**Mus musculus Zdhhc21 (Palmitoyltransferase ZDHHC21) [Q9D270]**

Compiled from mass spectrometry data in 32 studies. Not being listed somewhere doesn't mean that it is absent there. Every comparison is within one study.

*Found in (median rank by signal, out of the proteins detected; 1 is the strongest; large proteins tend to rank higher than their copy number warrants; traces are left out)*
* spinal cord stem cell cultures [rank 2800 of 7700 (1 study)]
* primary myoblasts [rank 3300 of 6000 (1 study)]
* round spermatids [rank 3500 of 7000 (1 study)]
* dorsal root ganglion [rank 3900 of 7600 (2 studies, 2800 to 5100)]
* embryonic fibroblasts [rank 4100 of 8200 (3 studies, 3600 to 5700)]
* γδT17 cells [rank 3900 of 6100 (1 study)]
* IMG microglial cells [rank 4500 of 7300 (1 study)]
* spinal cord macrophages [rank 4800 of 8400 (1 study)]
* Hepa 1-6 cells [rank 4700 of 7800 (1 study)]
* B16-F10 cells [rank 4600 of 7400 (1 study)]
* CD4+ T cells [rank 4200 of 6100 (1 study)]
* BV-2 cells [rank 4900 of 8100 (1 study)]
* intestinal epithelial cells [rank 4700 of 7300 (1 study)]
* cultured microglia [rank 4700 of 7000 (1 study)]
* spermatogonia [rank 4800 of 7300 (1 study)]
* spermatocytes [rank 4800 of 7000 (1 study)]
* colon epithelial cells [rank 4900 of 7300 (2 studies, 4500 to 5200)]
* colon [rank 5600 of 9400 (2 studies, 5500 to 5800)]
* primary neurons [rank 5600 of 9200 (1 study)]
* testis [rank 5400 of 8400 (1 study)]

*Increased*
* LPS and IL-4 (24 h) vs naive — CD19+ B cells sorted from lymph nodes of adult C57BL/6 mice — 3.1x (n=3)
* Compound 27 Elovl1 inhibitor (7 days) vs vehicle — membrane fraction of bone marrow cells from INR leukemic mice co-cultured with bone marrow endothelial cells — 1.8x (n=3)
* CD3/CD28 activation for 24 h vs non-stimulated, empty vector — primary CD4+ T cells from mice transduced with an empty vector — 1.6x (n=4)
* CD3/CD28 activation for 48 h vs non-stimulated, empty vector — primary CD4+ T cells from mice transduced with an empty vector — 2.2x (n=4)
* CD3/CD28 stimulation for 48 h vs not stimulated, Foxk1 knockout — CD8+ T cells from wild-type mice — 2.3x (n=4)
* pathogenic Th2 (TSLP + anti-GITR) vs classical Th2 polarisation, in HDAC1 knockout cells — in vitro polarised CD4+ T cells from spleen and lymph nodes of mice — 1.4x (n=4)

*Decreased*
* TLR9 ligand added vs none, in Rock1 knockout B cells stimulated with anti-IgM and anti-CD40 — splenic CD23+ B cells from mice, purified and stimulated in vitro — 1.3x (n=4)
* 4 weeks vs 1 week of age — brain of C57BL/6J mice — 3.2x (n=9)
* LPS (6 h) vs untreated — immortalized mouse macrophages (wild type) — 14x (n=3)
* 450 mOsm/l medium vs 350 mOsm/l control, both at 37 °C — quiescent primary lung fibroblasts from mice, grown to confluence in culture — 1.4x (n=2)
* round spermatids vs late diplotene spermatocytes — sorted male germ cells from mouse testis — 1.7x (n=3)

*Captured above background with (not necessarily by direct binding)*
* TMEM192-3xHA anti-HA LysoIP vs untagged background, cells expressing human APOE3 — anti-HA lysosome immunoprecipitates from mouse Neuro-2a neuroblastoma cells — 3700x (n=3)
* TMEM192-3xHA anti-HA LysoIP vs untagged background, cells expressing human APOE4 — anti-HA lysosome immunoprecipitates from mouse Neuro-2a neuroblastoma cells — 6.6x (n=3)